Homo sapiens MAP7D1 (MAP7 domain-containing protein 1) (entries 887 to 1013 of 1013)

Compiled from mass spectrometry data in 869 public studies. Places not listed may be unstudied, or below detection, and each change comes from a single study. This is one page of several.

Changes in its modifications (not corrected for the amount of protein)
  S496 phosphorylation (Q3KQU3): kinase-dead DYRK1A(K188R)-SFB vs wild-type DYRK1A-SFB overexpression [human RPE-1 retinal pigment epithelial cells]: 1.5× higher (n=4)
  S503 phosphorylation (Q3KQU3): vvDD-IL2 vaccinia virus infection vs mock [human PANC-1 pancreatic carcinoma cells]: 1.8× lower (n=4)
  S503 phosphorylation (Q3KQU3): USP7 inhibitor (4 h) vs untreated [human retinal pigment epithelial cells]: 2.6× higher (n=2)
  S517 phosphorylation (Q3KQU3): 30 min anti-IgM stimulation vs unstimulated, both with DMSO solvent [human BL-2 Burkitt lymphoma cells]: 2.7× lower (n=2)
  S517 phosphorylation (Q3KQU3): MRTX1257 (24 h) vs DMSO [human MIA PaCa-2 pancreatic cancer cells]: 2.3× lower (n=4)
  S517 phosphorylation (Q3KQU3): vvDD-IL2 vaccinia virus infection vs mock [human PANC-1 pancreatic carcinoma cells]: 1.6× lower (n=4)
  S517 phosphorylation (Q3KQU3): MRTX1257 (72 h) vs DMSO [human SW837 colorectal cancer cells]: 1.8× lower (n=4)
  S517 phosphorylation (Q3KQU3): 10 µM ALGERNON (72 h) vs untreated [human U251 glioblastoma cells]: 1.7× higher (n=4)
  S534 phosphorylation (Q3KQU3): DYRK1A(WT)-SFB overexpression vs parental [human RPE-1 retinal pigment epithelial cells]: 2× lower (n=4)
  S534 phosphorylation (Q3KQU3): kinase-dead DYRK1A(K188R)-SFB vs wild-type DYRK1A-SFB overexpression [human RPE-1 retinal pigment epithelial cells]: 1.9× higher (n=4)
  S544 phosphorylation (Q3KQU3): hypoxia and glucose deprivation vs normoxia and glucose-replete [human 5637 bladder cancer cells]: 2.1× lower (n=3)
  S544 phosphorylation (Q3KQU3): CT45 siRNA vs control siRNA, untreated [human 59M ovarian cancer cells]: 1.7× higher (n=4)
  S544 phosphorylation (Q3KQU3): CT45 siRNA vs control siRNA, carboplatin [human 59M ovarian cancer cells]: 1.8× higher (n=4)
  S544 phosphorylation (Q3KQU3): DYRK1B-SFB overexpression (doxycycline, 36 h) vs DYRK1B control line [human RPE1 epithelial cells]: 1.5× lower (n=2)
  S544 phosphorylation (Q3KQU3): 2 µM rosiglitazone vs solvent control [differentiated human SGBS adipocytes at day 12]: 1.7× lower (n=4)
  S544 phosphorylation (Q3KQU3): 10 µM L41 (72 h) vs untreated [human U251 glioblastoma cells]: 1.7× lower (n=4)
  S548 phosphorylation (Q3KQU3): CT45 siRNA vs control siRNA, untreated [human 59M ovarian cancer cells]: 1.9× higher (n=4)
  S548 phosphorylation (Q3KQU3): CT45 siRNA vs control siRNA, carboplatin [human 59M ovarian cancer cells]: 2× higher (n=4)
  S548 phosphorylation (Q3KQU3): 10% serum (10 min) vs untreated [human HaCaT cells]: 1.8× lower (n=4)
  S548 phosphorylation (Q3KQU3): cisplatin for 24 h vs untreated, V5 control cells [human OVCAR5 ovarian cancer cells]: 3.7× higher (n=4)
  S548 phosphorylation (Q3KQU3): DYRK1B-SFB overexpression (doxycycline, 36 h) vs DYRK1B control line [human RPE1 epithelial cells]: 1.5× lower (n=2)
  S548 phosphorylation (Q3KQU3): 2 µM rosiglitazone vs solvent control [differentiated human SGBS adipocytes at day 12]: 1.8× lower (n=4)
  S548 phosphorylation (Q3KQU3): 10 µM L41 (72 h) vs untreated [human U251 glioblastoma cells]: 1.8× lower (n=4)
  S552 phosphorylation (Q3KQU3): hypoxia and glucose deprivation vs normoxia and glucose-replete [human 5637 bladder cancer cells]: 2.2× lower (n=3)
  S552 phosphorylation (Q3KQU3): CT45 siRNA vs control siRNA, untreated [human 59M ovarian cancer cells]: 1.9× higher (n=4)
  S552 phosphorylation (Q3KQU3): CT45 siRNA vs control siRNA, carboplatin [human 59M ovarian cancer cells]: 2.1× higher (n=4)
  S552 phosphorylation (Q3KQU3): cisplatin for 24 h vs untreated, V5-CT45 cells [human OVCAR5 ovarian cancer cells]: 2.6× higher (n=4)
  S552 phosphorylation (Q3KQU3): 2 µM rosiglitazone vs solvent control [differentiated human SGBS adipocytes at day 12]: 2.6× lower (n=4)
  S576 phosphorylation (Q3KQU3): cisplatin for 24 h vs untreated, V5 control cells [human OVCAR5 ovarian cancer cells]: 2.3× lower (n=4)
  S70 phosphorylation (Q3KQU3): 30 min anti-IgM stimulation vs unstimulated, both with DMSO solvent [human BL-2 Burkitt lymphoma cells]: 1.4× higher (n=2)
  S70 phosphorylation (Q3KQU3): MRTX1257 (24 h) vs DMSO [human NCI-H358 lung cancer cells]: 1.9× lower (n=4)
  S70 phosphorylation (Q3KQU3): monkeypox virus infection (12 h) vs mock [human foreskin fibroblast HFF-1 cells]: 2.4× lower (n=5)
  S70 phosphorylation (Q3KQU3): activation for 6 h vs unstimulated [human Jurkat T cells]: 3.6× higher (n=3)
  S70 phosphorylation (Q3KQU3): cisplatin for 24 h vs untreated, V5 control cells [human OVCAR5 ovarian cancer cells]: 2.6× lower (n=4)
  S70 phosphorylation (Q3KQU3): cisplatin for 24 h vs untreated, V5-CT45 cells [human OVCAR5 ovarian cancer cells]: 2.2× lower (n=4)
  S70 phosphorylation (Q3KQU3): USP7 inhibitor (2 h) vs untreated [human retinal pigment epithelial cells]: 1.9× higher (n=3)
  S70 phosphorylation (Q3KQU3): USP7 inhibitor (4 h) vs untreated [human retinal pigment epithelial cells]: 2× higher (n=2)
  S70 phosphorylation (Q3KQU3): okadaic acid vs untreated [human retinal pigment epithelial cells]: 1.4× higher (n=3)
  S70 phosphorylation (Q3KQU3): DYRK1B-SFB overexpression (doxycycline, 36 h) vs DYRK1B control line [human RPE1 epithelial cells]: 2.5× lower (n=2)
  S70 phosphorylation (Q3KQU3): DYRK1A(WT)-SFB overexpression vs parental [human RPE-1 retinal pigment epithelial cells]: 1.7× lower (n=4)
  S70 phosphorylation (Q3KQU3): kinase-dead DYRK1A(K188R)-SFB vs wild-type DYRK1A-SFB overexpression [human RPE-1 retinal pigment epithelial cells]: 2.6× higher (n=4)
  S70 phosphorylation (Q3KQU3): SCF (8 min) vs untreated [human skin-derived mast cells cultured from skin]: quantified only in SCF 8 min (n=3)
  S70 phosphorylation (Q3KQU3): SCF (30 min) vs untreated [human skin-derived mast cells cultured from skin]: quantified only in SCF 30 min (n=3)
  S70 phosphorylation (Q3KQU3): SCF (8 min) vs untreated [human skin-derived mast cells cultured from foreskin tissue]: quantified only in SCF 8 min (n=3)
  S70 phosphorylation (Q3KQU3): SCF (30 min) vs untreated [human skin-derived mast cells cultured from foreskin tissue]: quantified only in SCF 30 min (n=3)
  S70 phosphorylation (Q3KQU3): lipid-tethered Siglec-9 glycopolypeptide vs vehicle, both with LPS for 5 min [CMAS knockout THP-1 macrophages stimulated with LPS]: 3.4× higher (n=3)
  S70 phosphorylation (Q3KQU3): 10 µM ALGERNON (72 h) vs untreated [human U251 glioblastoma cells]: 2.2× higher (n=4)
  S70 phosphorylation (Q3KQU3): ionizing irradiation vs untreated, RNA-Bee lysis [human U2OS osteosarcoma cells]: 4.3× higher (n=3)
  S72 phosphorylation (Q3KQU3): 10% serum (10 min) vs untreated [human BT-474 cells]: 170× lower (n=4)
  S72 phosphorylation (Q3KQU3): 10% serum (10 min) vs untreated [human DLD-1 cells]: 32× higher (n=4)
  S722 phosphorylation (Q3KQU3): USP7 inhibitor (2 h) vs untreated [human retinal pigment epithelial cells]: 1.4× higher (n=3)
  S722 phosphorylation (Q3KQU3): USP7 inhibitor (4 h) vs untreated [human retinal pigment epithelial cells]: 1.8× higher (n=2)
  S722 phosphorylation (Q3KQU3): okadaic acid vs untreated [human retinal pigment epithelial cells]: 2× higher (n=3)
  S742 phosphorylation (Q3KQU3): SCF (30 min) vs untreated [human skin-derived mast cells cultured from skin]: 1.6× lower (n=3)
  S742 phosphorylation (Q3KQU3): SCF (30 min) vs untreated [human skin-derived mast cells cultured from foreskin tissue]: 1.6× lower (n=3)
  S742 phosphorylation (Q3KQU3): 4 days vs 0 min of differentiation [human pluripotent stem cells differentiating into cerebral organoids]: 1.3× higher (n=4)
  S834 phosphorylation (Q3KQU3): cisplatin for 24 h vs untreated, V5 control cells [human OVCAR5 ovarian cancer cells]: 2.5× lower (n=4)
  S834 phosphorylation (Q3KQU3): cisplatin for 24 h vs untreated, V5-CT45 cells [human OVCAR5 ovarian cancer cells]: 1.9× lower (n=4)
  S834 phosphorylation (Q3KQU3): DYRK1B-SFB overexpression (doxycycline, 36 h) vs DYRK1B control line [human RPE1 epithelial cells]: 2.5× lower (n=2)
  S834 phosphorylation (Q3KQU3): DYRK1A(WT)-SFB overexpression vs parental [human RPE-1 retinal pigment epithelial cells]: 1.6× lower (n=4)
  S834 phosphorylation (Q3KQU3): kinase-dead DYRK1A(K188R)-SFB vs wild-type DYRK1A-SFB overexpression [human RPE-1 retinal pigment epithelial cells]: 2× higher (n=4)
  S86 phosphorylation (Q3KQU3): hypoxia and glucose deprivation vs normoxia and glucose-replete [human 5637 bladder cancer cells]: 4× lower (n=3)
  S86 phosphorylation (Q3KQU3): MRTX1257 (72 h) vs DMSO [human NCI-H358 lung cancer cells]: 1.8× lower (n=4)
  S86 phosphorylation (Q3KQU3): cisplatin for 24 h vs untreated, V5 control cells [human OVCAR5 ovarian cancer cells]: 1.5× lower (n=4)
  S86 phosphorylation (Q3KQU3): copanlisib plus subasumstat (24 h) vs vehicle control (24 h) [human pancreatic ductal adenocarcinoma cells]: 1.7× lower (n=3)
  S86 phosphorylation (Q3KQU3): USP7 inhibitor (4 h) vs untreated [human retinal pigment epithelial cells]: 1.7× lower (n=2)
  S86 phosphorylation (Q3KQU3): okadaic acid vs untreated [human retinal pigment epithelial cells]: 1.8× lower (n=3)
  S86 phosphorylation (Q3KQU3): kinase-dead DYRK1A(K188R)-SFB vs wild-type DYRK1A-SFB overexpression [human RPE-1 retinal pigment epithelial cells]: 3.6× higher (n=4)
  S86 phosphorylation (Q3KQU3): SCF (30 min) vs untreated [human skin-derived mast cells cultured from skin]: 1.7× lower (n=3)
  S86 phosphorylation (Q3KQU3): SCF (30 min) vs untreated [human skin-derived mast cells cultured from foreskin tissue]: 1.7× lower (n=3)
  S86 phosphorylation (Q3KQU3): 4 days vs 0 min of differentiation [human pluripotent stem cells differentiating into cerebral organoids]: 1.6× higher (n=4)
  S86 phosphorylation (Q3KQU3): 8 days vs 0 min of differentiation [human pluripotent stem cells differentiating into cerebral organoids]: 1.4× higher (n=4)
  S86 phosphorylation (Q3KQU3): MRTX1257 (72 h) vs DMSO [human SW837 colorectal cancer cells]: 1.4× lower (n=4)
  S88 phosphorylation (Q3KQU3): CT45 siRNA vs control siRNA, untreated [human 59M ovarian cancer cells]: 1.8× higher (n=4)
  S88 phosphorylation (Q3KQU3): cisplatin for 24 h vs untreated, V5-CT45 cells [human OVCAR5 ovarian cancer cells]: 2× higher (n=4)
  S88 phosphorylation (Q3KQU3): copanlisib plus subasumstat (24 h) vs vehicle control (24 h) [human pancreatic ductal adenocarcinoma cells]: 1.6× lower (n=3)
  S88 phosphorylation (Q3KQU3): 10 µM L41 (72 h) vs untreated [human U251 glioblastoma cells]: 32× higher (n=4)
  S89 phosphorylation (Q3KQU3): CT45 siRNA vs control siRNA, carboplatin [human 59M ovarian cancer cells]: 4.2× higher (n=4)
  S89 phosphorylation (Q3KQU3): cisplatin for 24 h vs untreated, V5-CT45 cells [human OVCAR5 ovarian cancer cells]: 2.2× higher (n=4)
  S89 phosphorylation (Q3KQU3): DYRK1B-SFB overexpression (doxycycline, 36 h) vs DYRK1B control line [human RPE1 epithelial cells]: 1.9× higher (n=2)
  S93 phosphorylation (Q3KQU3): 2 µM rosiglitazone vs solvent control [differentiated human SGBS adipocytes at day 12]: 1.9× lower (n=4)
  S93 phosphorylation (Q3KQU3): differentiated adipocytes (solvent) vs preadipocytes [differentiated human SGBS adipocytes at day 12 vs human SGBS preadipocytes]: 1.7× higher (n=4)
  S93 and/or T97 phosphorylation (Q3KQU3): okadaic acid vs untreated [human retinal pigment epithelial cells]: 1.5× lower (n=3)
  S93 and/or T97 phosphorylation (Q3KQU3): 10 µM L41 (72 h) vs untreated [human U251 glioblastoma cells]: 1.6× lower (n=4)
  T118 phosphorylation (Q3KQU3): hypoxia and glucose deprivation vs normoxia and glucose-replete [human 5637 bladder cancer cells]: quantified only in 5637 normoxia (n=3)
  T118 phosphorylation (Q3KQU3): 10% serum (10 min) vs untreated [human cardiac myocytes (HCM) in culture]: 34× lower (n=4)
  T118 phosphorylation (Q3KQU3): 10% serum (10 min) vs untreated [human DLD-1 cells]: 2.2× lower (n=4)
  T118 phosphorylation (Q3KQU3): activation for 6 h vs unstimulated [human Jurkat T cells]: 2.5× higher (n=3)
  T118 phosphorylation (Q3KQU3): okadaic acid vs untreated [human retinal pigment epithelial cells]: 1.3× lower (n=3)
  T118 phosphorylation (Q3KQU3): DYRK1B-SFB overexpression (doxycycline, 36 h) vs DYRK1B control line [human RPE1 epithelial cells]: 1.5× higher (n=2)
  T118 phosphorylation (Q3KQU3): 4 days vs 0 min of differentiation [human pluripotent stem cells differentiating into cerebral organoids]: 1.4× higher (n=4)
  T118 phosphorylation (Q3KQU3): 8 days vs 0 min of differentiation [human pluripotent stem cells differentiating into cerebral organoids]: 1.6× higher (n=4)
  T118 and/or T128 phosphorylation (Q3KQU3): 2 µM rosiglitazone vs solvent control [differentiated human SGBS adipocytes at day 12]: 1.6× lower (n=4)
  T21 phosphorylation (Q3KQU3): hypoxia and glucose deprivation vs normoxia and glucose-replete [human 5637 bladder cancer cells]: 2.7× lower (n=3)
  T21 phosphorylation (Q3KQU3): okadaic acid vs untreated [human retinal pigment epithelial cells]: 1.3× lower (n=3)
  T21 phosphorylation (Q3KQU3): DYRK1A(WT)-SFB overexpression vs parental [human RPE-1 retinal pigment epithelial cells]: 1.8× lower (n=4)
  T21 phosphorylation (Q3KQU3): kinase-dead DYRK1A(K188R)-SFB vs wild-type DYRK1A-SFB overexpression [human RPE-1 retinal pigment epithelial cells]: 2× higher (n=4)
  T276 phosphorylation (Q3KQU3): 10% serum (10 min) vs untreated [human cardiac myocytes (HCM) in culture]: 42× lower (n=4)
  T302 phosphorylation (Q3KQU3): 10% serum (10 min) vs untreated [human ML-1 cells]: 1.7× lower (n=4)
  T371 phosphorylation (Q3KQU3): MRTX1257 (24 h) vs DMSO [human NCI-H358 lung cancer cells]: 1.3× lower (n=4)
  T371 phosphorylation (Q3KQU3): cisplatin for 24 h vs untreated, V5-CT45 cells [human OVCAR5 ovarian cancer cells]: 3.2× higher (n=4)
  T47 phosphorylation (Q3KQU3): 10% serum (10 min) vs untreated [human DLD-1 cells]: 2× lower (n=4)
  T47 phosphorylation (Q3KQU3): SCF (30 min) vs untreated [human skin-derived mast cells cultured from skin]: quantified only in SCF 30 min (n=3)
  T47 phosphorylation (Q3KQU3): SCF (30 min) vs untreated [human skin-derived mast cells cultured from foreskin tissue]: quantified only in SCF 30 min (n=3)
  T51 phosphorylation (Q3KQU3): SCF (8 min) vs untreated [human skin-derived mast cells cultured from skin]: quantified only in SCF 8 min (n=3)
  T51 phosphorylation (Q3KQU3): SCF (30 min) vs untreated [human skin-derived mast cells cultured from skin]: quantified only in SCF 30 min (n=3)
  T51 phosphorylation (Q3KQU3): SCF (8 min) vs untreated [human skin-derived mast cells cultured from foreskin tissue]: quantified only in SCF 8 min (n=3)
  T51 phosphorylation (Q3KQU3): SCF (30 min) vs untreated [human skin-derived mast cells cultured from foreskin tissue]: quantified only in SCF 30 min (n=3)
  T554 phosphorylation (Q3KQU3): DYRK1B-SFB overexpression (doxycycline, 36 h) vs DYRK1B control line [human RPE1 epithelial cells]: 1.8× lower (n=2)
  T585 phosphorylation (Q3KQU3): MRTX1257 (24 h) vs DMSO [human NCI-H358 lung cancer cells]: 1.6× lower (n=4)
  T585 phosphorylation (Q3KQU3): 10% serum (10 min) vs untreated [human HaCaT cells]: 2.5× lower (n=4)
  T585 phosphorylation (Q3KQU3): MRTX1257 (24 h) vs DMSO [human MIA PaCa-2 pancreatic cancer cells]: 1.8× lower (n=4)
  T813 phosphorylation (Q3KQU3): MRTX1257 (24 h) vs DMSO [human NCI-H358 lung cancer cells]: 1.6× lower (n=4)
  T813 phosphorylation (Q3KQU3): Salmonella infection (30 min) vs uninfected [human HCT116 cells]: 2.4× higher (n=3)
  T813 phosphorylation (Q3KQU3): cisplatin for 24 h vs untreated, V5-CT45 cells [human OVCAR5 ovarian cancer cells]: 1.6× lower (n=4)
  T813 phosphorylation (Q3KQU3): copanlisib (24 h) vs vehicle control (24 h) [human pancreatic ductal adenocarcinoma cells]: 1.8× lower (n=3)
  T813 phosphorylation (Q3KQU3): copanlisib plus subasumstat (24 h) vs vehicle control (24 h) [human pancreatic ductal adenocarcinoma cells]: 1.8× lower (n=3)
  T813 phosphorylation (Q3KQU3): USP7 inhibitor (2 h) vs untreated [human retinal pigment epithelial cells]: 2.9× higher (n=3)
  T813 phosphorylation (Q3KQU3): USP7 inhibitor (4 h) vs untreated [human retinal pigment epithelial cells]: 4× higher (n=2)
  T813 phosphorylation (Q3KQU3): okadaic acid vs untreated [human retinal pigment epithelial cells]: 1.6× higher (n=3)
  T813 phosphorylation (Q3KQU3): additional 10% serum (10 min) vs untreated [human SU-DHL-4 cells]: 25× lower (n=4)
  T813 phosphorylation (Q3KQU3): 10 µM ALGERNON (72 h) vs untreated [human U251 glioblastoma cells]: 2.1× higher (n=4)
  T97 phosphorylation (Q3KQU3): advanced heart failure vs non-failing control [left ventricle myocardium of adult humans]: 2× higher (n=8)
  T97 phosphorylation (Q3KQU3): DYRK1A(WT)-SFB overexpression vs parental [human RPE-1 retinal pigment epithelial cells]: 1.9× higher (n=4)
  T97 phosphorylation (Q3KQU3): kinase-dead DYRK1A(K188R)-SFB vs wild-type DYRK1A-SFB overexpression [human RPE-1 retinal pigment epithelial cells]: 1.7× lower (n=4)
  T97 phosphorylation (Q3KQU3): 2 µM rosiglitazone vs solvent control [differentiated human SGBS adipocytes at day 12]: 1.9× lower (n=4)
  T97 phosphorylation (Q3KQU3): hypoxia and glucose deprivation vs normoxia and glucose-replete [human T24 bladder cancer cells]: 2.3× higher (n=3)